**Homo sapiens Histone H2A (H2AFY2)**

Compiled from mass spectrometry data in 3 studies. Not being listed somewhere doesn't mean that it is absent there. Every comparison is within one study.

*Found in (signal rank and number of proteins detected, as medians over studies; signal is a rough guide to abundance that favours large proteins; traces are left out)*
* ReN-derived astrocytes | rank 1500 of 2300 (1 study)
* LM2 cells | rank 3800 of 7400 (1 study)

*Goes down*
* pancreatic cells differentiated in vitro from human embryonic stem cell line HUES8 | day 59 duct-like organoids vs day 13 pancreatic progenitors | 1.7× (n=3)